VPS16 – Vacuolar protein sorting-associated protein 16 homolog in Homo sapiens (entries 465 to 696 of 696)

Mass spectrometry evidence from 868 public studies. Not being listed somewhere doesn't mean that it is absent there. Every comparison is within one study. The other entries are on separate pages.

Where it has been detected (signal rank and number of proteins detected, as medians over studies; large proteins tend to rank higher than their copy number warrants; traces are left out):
• retinal pigment epithelium; no. 3300 of 7100 (1 study)
• LNCaP cells; no. 3200 of 6300 (5 studies, 1600 to 4000)
• occipital cortex; no. 2500 of 3800 (1 study)
• trophectoderm-like cells; no. 3700 of 8600 (1 study)
• AC16 cells; no. 3200 of 6500 (2 studies, 2700 to 3800)
• kidney tubulointerstitium; no. 3300 of 6800 (1 study)
• Caco-2 cells (Homo sapiens with Severe acute respiratory syndrome coronavirus 2); no. 2800 of 5100 (4 studies, 2600 to 2900)
• NBL-S cells; no. 2500 of 3900 (1 study)
• anterior lens capsule; no. 3000 of 5500 (1 study)
• U-87 MG cells; no. 3500 of 7900 (2 studies, 3000 to 4100)
• ovarian carcinoma; no. 2700 of 4400 (1 study)
• urothelial tumor cells; no. 2400 of 3700 (1 study)
• H460 cells; no. 3200 of 6500 (1 study)
• HEK293 cells; no. 3400 of 7100 (29 studies, middle half 2200 to 3800)
• coronary artery smooth muscle cells; no. 2400 of 3600 (2 studies, 2200 to 2600)
• SK-MEL-239 cells; no. 2800 of 4700 (1 study)
• MIA PaCa-2 cells; no. 3100 of 6100 (8 studies, middle half 2700 to 3300)
• MAST109 cells; no. 3800 of 8700 (1 study)
• SK-HEP-1 cells; no. 2400 of 3600 (1 study)
• paraganglioma; no. 2400 of 3500 (1 study)
• myocardium; no. 3100 of 6000 (1 study)
• nasal mucosa; no. 2600 of 4000 (1 study)
• skull; no. 2900 of 5100 (1 study)
• choroid plexus organoids; no. 3200 of 6300 (1 study)
• BT40 cells; no. 2800 of 4600 (1 study)
• breast; no. 3300 of 6600 (2 studies, 2700 to 3900)
• HUVEC-CS cells; no. 3200 of 5900 (1 study)
• CHME3 cells; no. 2500 of 3800 (1 study)
• HepG2 cells; no. 3600 of 7700 (13 studies, middle half 2900 to 4300)
• coronary artery endothelial cells; no. 2900 of 4700 (3 studies, 1800 to 3300)
• enteroids; no. 3300 of 6300 (1 study)
• OV231 cells; no. 3500 of 7200 (1 study)
• Flp-In 293 cells; no. 3600 of 7700 (1 study)
• right atrium; no. 3000 of 5200 (2 studies, 2900 to 3100)
• pheochromocytoma cells; no. 2500 of 3600 (1 study)
• carotid atherosclerotic plaque; no. 2800 of 4400 (1 study)
• prostate cancer organoids; no. 3500 of 7100 (1 study)
• ARPE-19 cells; no. 3400 of 6600 (2 studies, 3200 to 3600)
• A549 cells (Homo sapiens with Influenza B virus); no. 3100 of 5300 (1 study)
• HEK293T cells; no. 3400 of 6700 (24 studies, middle half 2600 to 3800)
• QBI-293 cells; no. 3500 of 7000 (1 study)
• MUTZ-3 cells; no. 2700 of 4200 (1 study)
• tumor-associated macrophages; no. 2900 of 4700 (2 studies, 1600 to 4200)
• dermal lymphatic endothelial cells; no. 2900 of 4600 (1 study)
• Merkel cell carcinoma xenograft tumor (Homo sapiens with Mus musculus); no. 4400 of 11000 (1 study)
• OECM-1 cells; no. 3500 of 6700 (1 study)
• kidney organoids; no. 2800 of 4200 (1 study)
• HBEC3-KT cells; no. 2900 of 4600 (1 study)
• telencephalic organoids; no. 3300 of 5900 (1 study)
• Panc-1 cells; no. 3400 of 6600 (5 studies, 2700 to 4000)
• NCI-H660 cells; no. 4100 of 9500 (1 study)
• LP-1 cells; no. 3800 of 8100 (1 study)
• MOLT-4 cells; no. 3200 of 5600 (2 studies, 3000 to 3400)
• HEL cells; no. 3200 of 5500 (1 study)
• SNU-387 cells; no. 3400 of 6300 (2 studies, 2900 to 4000)
• pluripotent stem cells; no. 3300 of 5600 (1 study)
• KYSE-270 cells; no. 3900 of 8300 (1 study)
• A375R cells; no. 3300 of 5600 (1 study)
• 293T cells (Homo sapiens with Severe acute respiratory syndrome coronavirus 2); no. 3800 of 7600 (1 study)
• DU145 cells; no. 3400 of 6200 (2 studies, 3100 to 3800)
• 293T cells; no. 3800 of 7600 (1 study)
• N/TERT keratinocytes; no. 3000 of 4700 (1 study)
• SKOV3-IP1 cells; no. 3500 of 6300 (1 study)
• HEK293 Flp-In cells; no. 4000 of 8400 (1 study)
• blastocyst; no. 3300 of 5800 (1 study)
• Huh7 cells (Homo sapiens with Severe acute respiratory syndrome coronavirus 2); no. 3800 of 7600 (1 study)
• MD55A3 cells; no. 3900 of 7700 (1 study)
• GP2d cells; no. 3500 of 6200 (1 study)
• colorectal tumor; no. 3400 of 6100 (3 studies, 530 to 4000)
• Calu-3 cells (Homo sapiens with Severe acute respiratory syndrome coronavirus 2); no. 3800 of 7400 (3 studies, 3400 to 4100)
• KCNR cells; no. 4100 of 8700 (1 study)
• cultured adipocytes; no. 3400 of 6000 (1 study)
• Calu-3 cells; no. 3800 of 7400 (2 studies, 3700 to 3900)
• H441 cells; no. 3900 of 7600 (1 study)
• GSC456 glioblastoma stem cells; no. 3700 of 7000 (1 study)
• Hs 578T cells; no. 3300 of 5600 (2 studies, 3200 to 3400)
• Ewing sarcoma xenograft tumors (Homo sapiens with Mus musculus); no. 3300 of 5600 (1 study)
• EBC-1 cells; no. 3700 of 7100 (1 study)
• HLE-B3 cells; no. 3000 of 4600 (1 study)
• cancer cell lines; no. 3700 of 6900 (2 studies, 3500 to 4000)
• colon cancer cells; no. 3500 of 6100 (1 study)
• jejunal enterocytes; no. 3500 of 6200 (1 study)
• Mast97 cells; no. 4200 of 8700 (1 study)
• astrocytes (Homo sapiens with Severe acute respiratory syndrome coronavirus 2); no. 3400 of 5600 (1 study)
• oral squamous cell carcinoma; no. 3100 of 4600 (1 study)
• embryoid bodies; no. 3900 of 7200 (1 study)
• SU.86.86 cells; no. 4100 of 7900 (1 study)
• SCC13 cells; no. 3000 of 4400 (1 study)
• urinary bladder; no. 3100 of 4600 (1 study)
• colon; no. 3100 of 4400 (5 studies, 2200 to 3500)
• Huh7 cells; no. 4000 of 7500 (8 studies, middle half 3600 to 4200)
• liver; no. 3300 of 5100 (9 studies, middle half 2800 to 3500)
• induced hepatocytes; no. 3600 of 5900 (1 study)
• Burkitt lymphoma tumor; no. 3300 of 4900 (1 study)
• NT2-D1 cells; no. 3300 of 4800 (1 study)
• cardiac organoids; no. 3800 of 6600 (1 study)
• gastric cancer cell lines; no. 4100 of 7500 (1 study)
• astrocytes (Homo sapiens with Human immunodeficiency virus 1 with Severe acute respiratory syndrome coronavirus 2); no. 3600 of 5600 (1 study)
• bone marrow plasma cells; no. 3700 of 5900 (1 study)
• SEM cells; no. 4300 of 8100 (1 study)
• primary hepatocytes; no. 3500 of 5400 (2 studies, 3200 to 3800)
• HMC3 cells; no. 4300 of 8100 (2 studies, 3600 to 5000)
• interventricular septum; no. 3500 of 5400 (1 study)
• jejunal mucosa; no. 3900 of 6400 (1 study)
• DKFZ-BT40 cells; no. 3600 of 5600 (1 study)
• testis; no. 3700 of 5700 (1 study)
• HEK293T cells (Homo sapiens with Severe acute respiratory syndrome coronavirus 2); no. 3600 of 5200 (1 study)
• SK-N-BE(2) cells (Homo sapiens with Human alphaherpesvirus 3); no. 3700 of 5600 (1 study)
• KM12SM cells; no. 4100 of 6700 (1 study)
• OE33 cells; no. 3700 of 5500 (1 study)
• proximal tubular epithelial cells; no. 4000 of 6400 (1 study)
• A549 cells (Homo sapiens with Human adenovirus C serotype 5); no. 3800 of 5600 (1 study)
• DKFZ-BT66 cells; no. 3900 of 5700 (1 study)
• VL-17A cells; no. 4000 of 6100 (1 study)
• intestinal organoid monolayers (Homo sapiens with microbial community); no. 4100 of 6300 (1 study)
• LS174T cells; no. 4000 of 6000 (1 study)
• RCC4 cells; no. 4300 of 6300 (1 study)
• jejunal enteroids; no. 4400 of 6700 (1 study)

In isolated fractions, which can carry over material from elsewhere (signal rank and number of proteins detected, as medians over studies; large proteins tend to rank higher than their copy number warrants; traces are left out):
• MDA-MB-231 cells, extracellular vesicles; no. 400 of 1800 (1 study)
• adipocytes, mitochondria; no. 480 of 2000 (1 study)
• fibroblasts, organelles (Homo sapiens with Murine respirovirus); no. 880 of 6700 (1 study)
• HEK293T cells, lysosomes; no. 570 of 2700 (1 study)
• fibroblasts, organelles; no. 970 of 6700 (1 study)
• A549 cells, late endosomes (Homo sapiens with Influenza A virus); no. 1100 of 7200 (1 study)
• foreskin fibroblasts, cytoplasm; no. 970 of 5900 (1 study)
• PC-3 cells, membranes; no. 890 of 4600 (1 study)
• K562 cells, lysosomes; no. 810 of 3700 (1 study)
• retinal pigment epithelium, mitochondria-enriched fraction; no. 950 of 4100 (1 study)
• IMR-90 cells, insoluble fraction; no. 1400 of 7300 (1 study)
• iPSC-derived cardiac fibroblast matrix, decellularized extracellular matrix; no. 1300 of 5700 (1 study)
• engineered vascular tissue, ECM-enriched extract (guanidine); no. 1600 of 7800 (1 study)
• cerebral cortex, synaptoneurosomes; no. 1300 of 5400 (1 study)
• spinal cord, synaptoneurosomes; no. 1400 of 5500 (1 study)
• cerebral cortex, microvessels; no. 1500 of 6100 (1 study)
• A549 cells, early endosomes (Homo sapiens with Influenza A virus); no. 1800 of 7400 (1 study)
• engineered vascular tissue, soluble extract; no. 2300 of 8100 (1 study)

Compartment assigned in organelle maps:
• cytosol, including cytoskeleton; HCC827 cells, MCF7 cells, NCI-H322 cells, U251 cells
• cytosol; NCI-H2009 cells, HFFF2 cells, iNeurons

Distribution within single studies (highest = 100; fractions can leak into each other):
• Kupffer cells 100, hepatic stellate cells 68, liver sinusoidal endothelial cells 50, hepatocytes 6
• foreskin fibroblasts 100, embryoid bodies 57, induced pluripotent stem cells 52
• foreskin fibroblasts 100, embryoid bodies 64, embryonic stem cells 56
• Kasumi-1 cells 100, ME-1 cells 99, OCI-AML5 cells 96, U-937 cells 91, down to RS4;11 cells 21
• SK-MEL-3 cells 100, G-361 cells 84, SK-MEL-1 cells 77, SH-4 cells 58, down to RPMI-7951 cells 35
• TALL-104 cells 100, Kasumi-10 cells 76, PEER cells 74, COG-LL-394h cells 74, down to DND-41 cells 52
• COR-L24 cells 100, TT cells 99, KYSE-270 cells 49, SU.86.86 cells 41
• fractions of trophectoderm stem cells: nanovesicles 100, extracellular vesicles 44, whole 34
• SNU-182 cells 100, HLF cells 78, HuH-6 cells 64, Hep3B cells 63, down to Huh7 cells 42
• AsPC-1 cells 100, Panc 10.05 cells 84, HPAC cells 68, PANC-1 cells 60, down to SW1990 cells 43
• SNU-182 cells 100, HLF cells 78, PH5CM-LTb1 cells 67, Huh-6 cells 64, down to Huh7 cells 42
• fractions of neural stem cells: cytosol 100, whole 81, nucleus 38
• fractions of MDA-MB-231 cells: small extracellular vesicles 100, blebbisomes 50, large extracellular vesicles 47, motile vesicles 34

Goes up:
• human Calu-3 cells | SARS-CoV-2 infection (24 h) vs mock | 1.3-fold (n=3)
• 10-week cortical organoids differentiated from human induced pluripotent stem cells vs human induced pluripotent stem cells (UCLiOO017-A-1 line) | cortical organoids (IDMA medium) vs undifferentiated iPSCs | 2.2-fold (n=3)
• 10-week cortical organoids differentiated from human induced pluripotent stem cells vs human induced pluripotent stem cells (UCLiOO017-A-1 line) | cortical organoids (BrainPhys medium) vs undifferentiated iPSCs | 3.3-fold (n=3)
• human neocortex-derived neuroepithelial stem cell cultures | 60 days of differentiation vs undifferentiated stem cells | 1.7-fold (n=3)
• human neocortex-derived neuroepithelial stem cell cultures | 90 days of differentiation vs undifferentiated stem cells | 1.7-fold (n=3)
• human neocortex-derived neuroepithelial stem cell cultures | 120 days of differentiation vs undifferentiated stem cells | 1.6-fold (n=2)
• embryoid bodies differentiated from human HS980 embryonic stem cells vs human HS980 embryonic stem cells | embryoid body differentiation vs undifferentiated stem cells | 1.3-fold (n=3)
• esophageal biopsies from humans | Barrett's esophagus vs normal esophagus | 1.7-fold (n=5)
• human HCC827 lung adenocarcinoma cells | gefitinib-resistant HCC827/GR vs parental HCC827 | 1.6-fold (n=3)
• AIFM1 complex size-exclusion fractions (100-200 kDa) of lysates from human HEK293T cells | AIFM1 knockout vs wild type | quantified only in AIFM1 KO (n=4)
• human HL-60 acute myeloid leukemia cells | venetoclax-azacitidine resistant subline vs parental | 1.7-fold (n=4)
• human hiPSC-derived Ngn2-induced neurons vs human hiPSCs | Ngn2-induced neurons (18 days) vs hiPSCs | 2.8-fold (n=2)
• H9 human embryonic stem cells differentiating into induced neurons by NGN2 induction | day 2 vs day 0 of neuronal differentiation | 1.5-fold (n=2)
• H9 human embryonic stem cells differentiating into induced neurons by NGN2 induction | day 4 vs day 0 of neuronal differentiation | 1.6-fold (n=2)
• H9 human embryonic stem cells differentiating into induced neurons by NGN2 induction | day 6 vs day 0 of neuronal differentiation | 1.6-fold (n=2)
• H9 human embryonic stem cells differentiating into induced neurons by NGN2 induction | day 8 vs day 0 of neuronal differentiation | 1.9-fold (n=2); this study has 2 more such comparisons
• human iPSC-derived NGN2-induced glial-free excitatory neurons (igNeurons) differentiated from iPSCs | 9 days of differentiation vs undifferentiated iPSCs | 2.4-fold (n=3)
• human iPSC-derived NGN2-induced glial-free excitatory neurons (igNeurons) differentiated from iPSCs | day 40 neurons vs undifferentiated iPSCs | 2.8-fold (n=3)
• human iPSC-derived cells carrying doxycycline-inducible NGN2, cultured feeder-free | day 7 of neuronal induction vs undifferentiated iPSCs | 2.2-fold (n=3)
• human iPSC-derived cells carrying doxycycline-inducible NGN2, cultured feeder-free | day 14 of neuronal induction vs undifferentiated iPSCs | 2.5-fold (n=3)
• human KOLF2.1J iPSCs differentiated into neurons in culture | day 3 of neuronal differentiation vs undifferentiated iPSCs | 1.6-fold (n=5)
• human KOLF2.1J iPSCs differentiated into neurons in culture | day 7 of neuronal differentiation vs undifferentiated iPSCs | 1.9-fold (n=5)
• human KOLF2.1J iPSCs differentiated into neurons in culture | day 14 of neuronal differentiation vs undifferentiated iPSCs | 1.9-fold (n=5)
• human KOLF2.1J iPSCs differentiated into neurons in culture | day 21 of neuronal differentiation vs undifferentiated iPSCs | 2.2-fold (n=5)
• human KOLF2.1J iPSCs differentiated into neurons in culture | day 28 of neuronal differentiation vs undifferentiated iPSCs | 2.2-fold (n=5)
• human NGN3-inducible iPSC-derived neurons (NGN3m line) differentiated in culture | day 3 vs day 0 of doxycycline-induced NGN3 differentiation | 1.7-fold (n=3)
• human NGN3-inducible iPSC-derived neurons (NGN3m line) differentiated in culture | day 5 vs day 0 of doxycycline-induced NGN3 differentiation | 1.7-fold (n=3)
• human K562 cells with SNORD91A gene inactivated | PMA vs untreated, in SNORD91A-inactivated cells | 1.7-fold (n=4)
• liver tissue from patients with hepatocellular carcinoma | hepatocellular carcinoma tumor vs adjacent non-tumor tissue | 2.1-fold (n=124)
• human LUHMES cells differentiated towards neurons in culture | day 15 of differentiation vs day 0, wild type | 1.9-fold (n=3)
• human MCF7 breast cancer cells | STARD7 shRNA knockdown vs control shRNA | 1.6-fold (n=3)
• human MDA-MB-231 breast cancer cells | palbociclib (7 days) vs DMSO, in serum-containing medium | 1.3-fold (n=2)
• human MDA-MB-435 cells | CPYPP (10 µM, 24 h) vs untreated | 2.6-fold (n=2)
• human PC3 prostate cancer cells vs human RWPE-1 benign prostate epithelial cells | PC3 prostate cancer cells vs benign RWPE-1 cells, both in MEM | 1.9-fold (n=3)
• human ReNcell neural stem cells differentiated into neurons | day 18 vs day 0 of neuronal induction, 2D culture | 1.3-fold (n=2)
• human ReNcell neural stem cells differentiated into neurons | day 18 vs day 0 of neuronal induction, 3D culture | 1.4-fold (n=2)
• human SH-SY5Y neuroblastoma cells | differentiation for 10 days vs undifferentiated, wild type | 1.5-fold (n=3)
• human SUM159 breast cancer cells | MZ1-resistant vs parental | 2.2-fold (n=4)
• PMA-differentiated human THP-1 macrophages vs human THP-1 cells | PMA-differentiated M0 macrophages vs undifferentiated THP-1 monocytes | 2-fold (n=3)

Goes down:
• BRAF-inhibitor-resistant human A375R melanoma cells selected with PLX4032 | CR-1-31-B (10 nM, 36 h) vs DMSO | 1.5-fold (n=4)
• BRAF-inhibitor-resistant human A375R melanoma cells selected with PLX4032 vs human A375 melanoma cells | BRAF-inhibitor-resistant A375R vs parental A375, both DMSO-treated | 1.6-fold (n=4)
• primary human brain astrocytes cultured from healthy cortical tissue | HIV-1 and SARS-CoV-2 co-infection vs mock | 1.4-fold (n=3)
• primary B cells isolated from human peripheral blood and cultured | EBV infection (4 days) vs uninfected | 1.5-fold (n=3)
• primary B cells isolated from human peripheral blood and cultured | EBV infection (7 days) vs uninfected | 1.6-fold (n=3)
• primary B cells isolated from human peripheral blood and cultured | EBV infection (14 days) vs uninfected | 1.6-fold (n=3)
• primary B cells isolated from human peripheral blood and cultured | EBV infection (28 days) vs uninfected | 1.7-fold (n=3)
• human C3A hepatocellular carcinoma cells | 3D culture vs 2D culture | 1.6-fold (n=3)
• human HMC3 microglial cells | narciclasine (24 h) vs DMSO | 1.7-fold (n=3)
• proliferative early-passage human IMR90 lung fibroblasts | DMAG-17 (3 days) vs untreated | 1.6-fold (n=3)
• human induced pluripotent stem cells 201B7 vs human dermal fibroblasts HDF1388 in culture | iPSC 201B7 vs parental dermal fibroblasts | 1.6-fold (n=3)
• human K029A melanoma cells | chronic BRAF-inhibitor resistant vs parental, both DMSO-treated | 1.9-fold (n=3)
• lysosomes isolated by Lyso-IP from human K562 CRISPRi cells (total lysosomal extract) | ATP6V1E1 knockdown vs non-targeting control | 1.5-fold (n=3)
• human MCF7 breast cancer cells | tamoxifen-resistant (TAMR) vs parental, both serum-starved and unstimulated | 1.6-fold (n=3)
• human PC-3 prostate cancer cells | long-term zinc treatment vs untreated | 1.6-fold (n=3)
• human SH-SY5Y neuroblastoma cells | retinoic acid (7 days) vs vehicle | 5.7-fold (n=3)

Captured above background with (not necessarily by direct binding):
• anti-HA pull-downs from human A375 melanoma cells | HA-EDEM2 pull-down vs empty vector pull-down | 23-fold (n=3)
• anti-EZH1 pull-downs from human fibroblasts vs anti-IgG pull-downs from human fibroblasts | EZH1 pull-down vs IgG control, quiescent cells | quantified only in Quiescent EZH1 (n=3)
• streptavidin pull-downs of biotinylated proteins from human Flp-In T-REx 293 cells expressing TurboID fusions | TurboID-TMEM192 vs cytosolic TurboID-NES, both after starvation and replenishment | 58-fold (n=3)
• pull-downs from the nuclear fraction of DSP-crosslinked human HEK293-F cells | anti-CCT3 IP vs mock IgG IP, nuclear fraction | quantified only in nucleus CCT3 (n=4)
• streptavidin pull-downs of APEX2-biotinylated proteins from human HEK293T cells | lysosomal APEX2 (LAMP1) vs cytosolic APEX2 (NES) | 5.1-fold (n=3)
• streptavidin pull-downs of APEX2-biotinylated proteins from human HEK293T cells | late endosome/lysosome APEX2 (LAMTOR1) vs cytosolic APEX2 (NES) | 2.8-fold (n=3)
• Strep-Tactin pull-downs from human HEK293T cells | AKAP2 pull-down vs empty vector pull-down | quantified only in AKAP2 bait (n=3)
• anti-FLAG pull-downs from human MDA-MB-231 cells | Flag-UBL3 pull-down vs Flag empty vector | quantified only in Flag-UBL3 (n=3)
• anti-Flag pull-downs from human SW620 colorectal cancer cells | SLAP-Flag pull-down vs control pull-down | 2.4-fold (n=3)

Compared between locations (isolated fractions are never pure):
• Homo sapiens A549 cells | late vs early endosomes, infected without amphotericin B | 2.1-fold higher (n=3)
• Homo sapiens CD4+ T cells | nucleus vs cytosol, resting cells | 3.4-fold lower (n=3)
• Homo sapiens CD4+ T cells | membrane/organelle fraction vs cytosol, resting cells | 2-fold lower (n=3)
• Homo sapiens | fibroblasts vs iPSCs | 1.9-fold higher (n=3)
• Homo sapiens | foreskin fibroblasts vs H9 embryonic stem cells | 1.8-fold higher (n=3)
• Homo sapiens | foreskin fibroblasts vs HS980 embryonic stem cells | 1.6-fold higher (n=3)
• Homo sapiens foreskin fibroblasts | nuclear vs cytoplasmic fraction, mock-infected | 2-fold lower (n=3)
• human HEK293T cells expressing cleavable epitope-tagged REEP5 | microsomes vs cell lysate | 1.3-fold lower (n=3)
• Homo sapiens | hepatic stellate cells vs hepatocytes | 9-fold higher (n=3)
• Homo sapiens | HT-29 cells vs iPSCs | 1.3-fold higher (n=3)
• Homo sapiens | liver sinusoidal endothelial cells vs hepatocytes | 6.9-fold higher (n=3)
• laser-microdissected formalin-fixed paraffin-embedded lung sections from people with idiopathic pulmonary fibrosis | blood vessels vs alveoli | 2.9-fold higher (n=3)
• extracellular vesicles from human MDA-MB-231 breast cancer cells | MoVes vs small EVs | 2.8-fold lower (n=3)
• human neural stem cells | nucleus vs whole cell input | 1.9-fold lower (n=4)
• human neural stem cells | nucleus vs cytosol | 2.3-fold lower (n=4)
• Homo sapiens | RKO cells vs iPSCs | 1.4-fold higher (n=3)
• Homo sapiens trophectoderm stem cells | extruded nanovesicles vs whole cell lysate | 2.5-fold higher (n=5)